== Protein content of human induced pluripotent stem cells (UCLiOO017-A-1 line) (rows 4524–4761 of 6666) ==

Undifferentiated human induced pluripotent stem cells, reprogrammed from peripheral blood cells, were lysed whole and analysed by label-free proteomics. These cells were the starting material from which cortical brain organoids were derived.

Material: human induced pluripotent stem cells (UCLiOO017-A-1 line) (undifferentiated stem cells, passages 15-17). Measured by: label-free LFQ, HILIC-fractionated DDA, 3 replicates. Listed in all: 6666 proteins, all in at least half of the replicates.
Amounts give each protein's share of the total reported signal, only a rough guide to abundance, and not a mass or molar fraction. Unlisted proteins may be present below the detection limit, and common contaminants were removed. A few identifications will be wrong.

rank	gene_name	protein	abundance (ppm)	found_in
4524	ARMCX4	Armadillo repeat-containing X-linked protein 4	17	3/3
4525	DYNC2H1	Cytoplasmic dynein 2 heavy chain 1	17	3/3
4526	OS9	Protein OS-9	17	3/3
4527	RERE	Arginine-glutamic acid dipeptide repeats protein	17	3/3
4528	TSSC4	U5 small nuclear ribonucleoprotein TSSC4	17	3/3
4529	IGFBPL1	Insulin-like growth factor-binding protein-like 1	17	2/3
4530	RAD23A	UV excision repair protein RAD23 homolog A	17	3/3
4531	GCC1	GRIP and coiled-coil domain-containing protein 1	17	3/3
4532	ZBTB10	Zinc finger and BTB domain-containing protein 10	17	3/3
4533	MYO5A	Unconventional myosin-Va	17	3/3
4534	MRPL55	Large ribosomal subunit protein mL55	17	3/3
4535	ATAD2	ATPase family AAA domain-containing protein 2	17	3/3
4536	MICAL3	[F-actin]-monooxygenase MICAL3	17	3/3
4537	MED24	Mediator of RNA polymerase II transcription subunit 24	17	3/3
4538	PPCS	Phosphopantothenate--cysteine ligase	17	3/3
4539	LGALSL	Galectin-related protein	17	3/3
4540	ACTR8	Actin-related protein 8	17	3/3
4541	PRAG1	Inactive tyrosine-protein kinase PRAG1	17	3/3
4542	CIAO2A	Cytosolic iron-sulfur assembly component 2A	17	3/3
4543	IFT74	Intraflagellar transport protein 74 homolog	16	3/3
4544	ILRUN	Protein ILRUN	16	3/3
4545	RBSN	Rabenosyn-5	16	3/3
4546	SLC35A4	SLC35A4 upstream open reading frame protein	16	3/3
4547	SLFN13	Schlafen family member 13	16	3/3
4548	LDB1	LIM domain-binding protein 1	16	3/3
4549	MCAM	Cell surface glycoprotein MUC18	16	3/3
4550	FHL3	Four and a half LIM domains protein 3	16	3/3
4551	MLST8	Target of rapamycin complex subunit LST8	16	3/3
4552	NECAP1	Adaptin ear-binding coat-associated protein 1	16	2/3
4553	HAUS3	HAUS augmin-like complex subunit 3	16	3/3
4554	INPP5F	Phosphatidylinositide phosphatase SAC2	16	3/3
4555	POLR3H	DNA-directed RNA polymerase III subunit RPC8	16	3/3
4556	RAPGEF1	Rap guanine nucleotide exchange factor 1	16	3/3
4557	FAM234A	Protein FAM234A	16	3/3
4558	TP53I11	Tumor protein p53-inducible protein 11	16	3/3
4559	GFM2	Ribosome-releasing factor 2, mitochondrial	16	3/3
4560	CELF1	CUGBP Elav-like family member 1	16	3/3
4561	PGGT1B	Geranylgeranyl transferase type-1 subunit beta	16	3/3
4562	POM121C	Nuclear envelope pore membrane protein POM 121C	16	3/3
4563	RNF31	E3 ubiquitin-protein ligase RNF31	16	3/3
4564	CHMP1A	Charged multivesicular body protein 1a	16	3/3
4565	STIM1	Stromal interaction molecule 1	16	3/3
4566	SECISBP2	Selenocysteine insertion sequence-binding protein 2	16	3/3
4567	EPS8L1	Epidermal growth factor receptor kinase substrate 8-like protein 1	16	3/3
4568	METTL14	N(6)-adenosine-methyltransferase non-catalytic subunit METTL14	16	3/3
4569	ZNF618	Zinc finger protein 618	16	3/3
4570	ATG9A	Autophagy-related protein 9A	16	3/3
4571	GUF1	Translation factor GUF1, mitochondrial	16	3/3
4572	ZNF608	Zinc finger protein 608	16	3/3
4573	TBC1D2B	TBC1 domain family member 2B	16	3/3
4574	PPP1R9A	Neurabin-1	16	3/3
4575	FIZ1	Flt3-interacting zinc finger protein 1	16	3/3
4576	AFG2B	ATPase family gene 2 protein homolog B	16	3/3
4577	TADA3	Transcriptional adapter 3	16	3/3
4578	NUB1	NEDD8 ultimate buster 1	16	3/3
4579	CIZ1	Cip1-interacting zinc finger protein	16	3/3
4580	PDE4DIP	Myomegalin	16	3/3
4581	HSPE1-MOB4	10 kDa heat shock protein, mitochondrial	16	3/3
4582	AAGAB	Alpha- and gamma-adaptin-binding protein p34	16	3/3
4583	CYB5R1	NADH-cytochrome b5 reductase 1	16	3/3
4584	IGFBP2	Insulin-like growth factor-binding protein 2	16	3/3
4585	COL6A2	Collagen alpha-2(VI) chain	16	3/3
4586	DNPH1	5-hydroxymethyl-dUMP N-hydrolase	16	3/3
4587	TTC28	Tetratricopeptide repeat protein 28	16	3/3
4588	CPZ	Carboxypeptidase Z	16	3/3
4589	RAB2B	Ras-related protein Rab-2B	16	3/3
4590	PARP4	Protein mono-ADP-ribosyltransferase PARP4	16	3/3
4591	POLR3F	DNA-directed RNA polymerase III subunit RPC6	16	3/3
4592	TASOR	Protein TASOR	16	3/3
4593	HDAC4	Histone deacetylase 4	16	3/3
4594	CBLL1	E3 ubiquitin-protein ligase Hakai	16	3/3
4595	GPATCH1	G patch domain-containing protein 1	16	3/3
4596	TMEM237	Transmembrane protein 237	16	3/3
4597	MACROD1	ADP-ribose glycohydrolase MACROD1	16	2/3
4598	GEMIN6	Gem-associated protein 6	16	3/3
4599	MED26	Mediator of RNA polymerase II transcription subunit 26	16	3/3
4600	FMNL2	Formin-like protein 2	16	3/3
4601	TAF9	Transcription initiation factor TFIID subunit 9	16	3/3
4602	PIP5K1A	Phosphatidylinositol 4-phosphate 5-kinase type-1 alpha	16	3/3
4603	PCBD1	Pterin-4-alpha-carbinolamine dehydratase	16	3/3
4604	PLBD1	Phospholipase B-like 1	16	3/3
4605	TRMT61B	tRNA (adenine(58)-N(1))-methyltransferase, mitochondrial	16	3/3
4606	CC2D1B	Coiled-coil and C2 domain-containing protein 1B	16	3/3
4607	GMIP	GEM-interacting protein	16	3/3
4608	BBS4	BBSome complex member BBS4	16	3/3
4609	AEBP1	Adipocyte enhancer-binding protein 1	16	3/3
4610	NEK3	Serine/threonine-protein kinase Nek3	16	3/3
4611	AHCYL2	Adenosylhomocysteinase 3	16	3/3
4612	SIPA1	Signal-induced proliferation-associated protein 1	16	3/3
4613	UBE2R2	Ubiquitin-conjugating enzyme E2 R2	16	3/3
4614	NSMAF	Protein FAN	16	3/3
4615	MZT2A/MZT2B	Mitotic-spindle organizing protein 2A	16	3/3
4616	ELL	RNA polymerase II elongation factor ELL	16	3/3
4617	VPS11	Vacuolar protein sorting-associated protein 11 homolog	16	3/3
4618	SLC44A1	Choline transporter-like protein 1	16	3/3
4619	SENP1	Sentrin-specific protease 1	16	3/3
4620	SURF6	Surfeit locus protein 6	16	3/3
4621	PLOD2	Procollagen-lysine,2-oxoglutarate 5-dioxygenase 2	16	3/3
4622	ZMYM1	Zinc finger MYM-type protein 1	16	3/3
4623	MDK	Midkine	16	3/3
4624	HPCAL1	Hippocalcin-like protein 1	16	3/3
4625	NOTCH2	Neurogenic locus notch homolog protein 2	16	3/3
4626	CD99	CD99 antigen	16	3/3
4627	BCL7C	B-cell CLL/lymphoma 7 protein family member C	16	3/3
4628	KMT2B	Histone-lysine N-methyltransferase 2B	16	3/3
4629	UGT8	2-hydroxyacylsphingosine 1-beta-galactosyltransferase	16	3/3
4630	DOCK9	Dedicator of cytokinesis protein 9	15	3/3
4631	IDH3G	Isocitrate dehydrogenase [NAD] subunit gamma, mitochondrial	15	3/3
4632	MAN1A2	Mannosyl-oligosaccharide 1,2-alpha-mannosidase IB	15	3/3
4633	P3H2	Prolyl 3-hydroxylase 2	15	3/3
4634	UCKL1	Uridine-cytidine kinase-like 1	15	3/3
4635	GGT7	Glutathione hydrolase 7	15	3/3
4636	SNURF	SNRPN upstream reading frame protein	15	3/3
4637	SH3BP4	SH3 domain-binding protein 4	15	3/3
4638	EPHA2	Ephrin type-A receptor 2	15	3/3
4639	RMI2	RecQ-mediated genome instability protein 2	15	3/3
4640	NOTCH1	Neurogenic locus notch homolog protein 1	15	3/3
4641	CEP350	Centrosome-associated protein 350	15	3/3
4642	BRAP	BRCA1-associated protein	15	3/3
4643	B3GNT7	UDP-GlcNAc:betaGal beta-1,3-N-acetylglucosaminyltransferase 7	15	3/3
4644	FPGS	Folylpolyglutamate synthase, mitochondrial	15	3/3
4645	PANK2	Pantothenate kinase 2, mitochondrial	15	3/3
4646	TRABD	TraB domain-containing protein	15	3/3
4647	CAMLG	Guided entry of tail-anchored proteins factor CAMLG	15	3/3
4648	NAGLU	Alpha-N-acetylglucosaminidase	15	3/3
4649	SEMA4C	Semaphorin-4C	15	3/3
4650	BECN1	Beclin-1	15	3/3
4651	LRRC41	Leucine-rich repeat-containing protein 41	15	3/3
4652	INTS8	Integrator complex subunit 8	15	3/3
4653	MED11	Mediator of RNA polymerase II transcription subunit 11	15	3/3
4654	SLC30A9	Proton-coupled zinc antiporter SLC30A9, mitochondrial	15	3/3
4655	ZNF574	Zinc finger protein 574	15	3/3
4656	ISG20L2	Interferon-stimulated 20 kDa exonuclease-like 2	15	3/3
4657	NTMT1	N-terminal Xaa-Pro-Lys N-methyltransferase 1	15	2/3
4658	B3GAT3	Galactosylgalactosylxylosylprotein 3-beta-glucuronosyltransferase 3	15	3/3
4659	TUBGCP4	Gamma-tubulin complex component 4	15	3/3
4660	BLTP3B	Bridge-like lipid transfer protein family member 3B	15	3/3
4661	RARS2	Probable arginine--tRNA ligase, mitochondrial	15	3/3
4662	ZNF90	Zinc finger protein 90	15	3/3
4663	TMEM230	Transmembrane protein 230	15	3/3
4664	B3GNT2	N-acetyllactosaminide beta-1,3-N-acetylglucosaminyltransferase 2	15	3/3
4665	MAD2L2	Mitotic spindle assembly checkpoint protein MAD2B	15	3/3
4666	ACTN3	Alpha-actinin-3	15	3/3
4667	OTUD7B	OTU domain-containing protein 7B	15	3/3
4668	RNF113A	E3 ubiquitin-protein ligase RNF113A	15	3/3
4669	FAM107B	Protein FAM107B	15	3/3
4670	CLSPN	Claspin	15	3/3
4671	FYCO1	FYVE and coiled-coil domain-containing protein 1	15	3/3
4672	EPHX2	Bifunctional epoxide hydrolase 2	15	3/3
4673	ZDHHC20	Palmitoyltransferase ZDHHC20	15	3/3
4674	RSL24D1	Probable ribosome biogenesis protein RLP24	15	2/3
4675	PLIN2	Perilipin-2	15	3/3
4676	RNF169	E3 ubiquitin-protein ligase RNF169	15	3/3
4677	SBF2	Myotubularin-related protein 13	15	3/3
4678	TIMM9	Mitochondrial import inner membrane translocase subunit Tim9	15	3/3
4679	MPP7	MAGUK p55 subfamily member 7	15	3/3
4680	GMEB1	Glucocorticoid modulatory element-binding protein 1	15	3/3
4681	ISCU	Iron-sulfur cluster assembly enzyme ISCU	15	3/3
4682	ORC6	Origin recognition complex subunit 6	15	3/3
4683	RNF123	E3 ubiquitin-protein ligase RNF123	15	3/3
4684	POLR1F	DNA-directed RNA polymerase I subunit RPA43	15	3/3
4685	FBXO38	F-box only protein 38	15	3/3
4686	HERC5	E3 ISG15--protein ligase HERC5	15	3/3
4687	DHX35	Probable ATP-dependent RNA helicase DHX35	15	3/3
4688	LNPEP	Leucyl-cystinyl aminopeptidase	15	3/3
4689	ZNRD2	Protein ZNRD2	15	3/3
4690	ARID4A	AT-rich interactive domain-containing protein 4A	15	3/3
4691	SLC25A46	Mitochondrial outer membrane protein SLC25A46	15	3/3
4692	GPX7	Glutathione peroxidase 7	15	3/3
4693	TTC5	Tetratricopeptide repeat protein 5	15	3/3
4694	CCNT2	Cyclin-T2	15	3/3
4695	COQ3	Ubiquinone biosynthesis O-methyltransferase, mitochondrial	15	3/3
4696	TAF1C	TATA box-binding protein-associated factor RNA polymerase I subunit C	15	3/3
4697	ELAVL2	ELAV-like protein 2	15	3/3
4698	FRYL	Protein furry homolog-like	15	3/3
4699	MED6	Mediator of RNA polymerase II transcription subunit 6	15	3/3
4700	FGFR2	Fibroblast growth factor receptor 2	15	3/3
4701	MVK	Mevalonate kinase	15	3/3
4702	RNF220	E3 ubiquitin-protein ligase RNF220	15	3/3
4703	EMC10	ER membrane protein complex subunit 10	15	3/3
4704	NIPSNAP3A	Protein NipSnap homolog 3A	15	3/3
4705	UPRT	Uracil phosphoribosyltransferase homolog	15	3/3
4706	MBD4	Methyl-CpG-binding domain protein 4	15	3/3
4707	MED16	Mediator of RNA polymerase II transcription subunit 16	15	3/3
4708	CRYM	Ketimine reductase mu-crystallin	15	3/3
4709	SCFD2	Sec1 family domain-containing protein 2	15	3/3
4710	PTGR2	Prostaglandin reductase 2	15	3/3
4711	ARAF	Serine/threonine-protein kinase A-Raf	15	3/3
4712	LRCH3	DISP complex protein LRCH3	15	3/3
4713	DUSP12	Dual specificity protein phosphatase 12	15	3/3
4714	ANTXR1	Anthrax toxin receptor 1	15	3/3
4715	EZH2	Histone-lysine N-methyltransferase EZH2	15	3/3
4716	LDAH	Lipid droplet-associated hydrolase	15	3/3
4717	BCKDK	Branched-chain alpha-ketoacid dehydrogenase kinase	15	3/3
4718	PARP14	Protein mono-ADP-ribosyltransferase PARP14	15	3/3
4719	RHOT1	Mitochondrial Rho GTPase 1	15	3/3
4720	SEPTIN6	Septin-6	15	3/3
4721	CCNL1	Cyclin-L1	15	3/3
4722	PPP1R18	Phostensin	15	3/3
4723	GFER	FAD-linked sulfhydryl oxidase ALR	15	3/3
4724	CCDC90B	Coiled-coil domain-containing protein 90B, mitochondrial	15	2/3
4725	RAB38	Ras-related protein Rab-38	14	3/3
4726	THNSL1	Threonine synthase-like 1	14	3/3
4727	TEAD1	Transcriptional enhancer factor TEF-1	14	2/3
4728	LCOR	Ligand-dependent corepressor	14	3/3
4729	PDZD4	PDZ domain-containing protein 4	14	3/3
4730	RABGGTB	Geranylgeranyl transferase type-2 subunit beta	14	3/3
4731	HARS2	Histidine--tRNA ligase, mitochondrial	14	3/3
4732	ZNF850	Zinc finger protein 850	14	3/3
4733	MMTAG2	Multiple myeloma tumor-associated protein 2	14	3/3
4734	CDC37L1	Hsp90 co-chaperone Cdc37-like 1	14	3/3
4735	METTL9	Protein-L-histidine N-pros-methyltransferase	14	3/3
4736	CCNL2	Cyclin-L2	14	3/3
4737	RARRES2	Retinoic acid receptor responder protein 2	14	3/3
4738	DCAF16	DDB1- and CUL4-associated factor 16	14	3/3
4739	ACTR10	Actin-related protein 10	14	3/3
4740	COMMD1	COMM domain-containing protein 1	14	3/3
4741	PROSER1	Proline and serine-rich protein 1	14	3/3
4742	BIRC5	Baculoviral IAP repeat-containing protein 5	14	3/3
4743	LZIC	Protein LZIC	14	3/3
4744	GEMIN8	Gem-associated protein 8	14	3/3
4745	AP3M2	AP-3 complex subunit mu-2	14	2/3
4746	AMDHD2	N-acetylglucosamine-6-phosphate deacetylase	14	3/3
4747	AMT	Aminomethyltransferase, mitochondrial	14	3/3
4748	NUDT4	Diphosphoinositol polyphosphate phosphohydrolase 2	14	3/3
4749	DYNLL2	Dynein light chain 2, cytoplasmic	14	2/3
4750	UNC13B	Protein unc-13 homolog B	14	3/3
4751	EPB41L4B	Band 4.1-like protein 4B	14	3/3
4752	BRAF	Serine/threonine-protein kinase B-raf	14	3/3
4753	SGSH	N-sulphoglucosamine sulphohydrolase	14	3/3
4754	WASF1	Actin-binding protein WASF1	14	3/3
4755	IBA57	Iron-sulfur cluster assembly factor IBA57, mitochondrial	14	3/3
4756	KCTD12	BTB/POZ domain-containing protein KCTD12	14	3/3
4757	NADK2	NAD kinase 2, mitochondrial	14	3/3
4758	UQCC2	Ubiquinol-cytochrome c reductase complex assembly factor 2	14	3/3
4759	RECQL4	ATP-dependent DNA helicase Q4	14	3/3
4760	NDUFAF3	NADH dehydrogenase [ubiquinone] 1 alpha subcomplex assembly factor 3	14	3/3
4761	H0Y980	Uncharacterized protein	14	3/3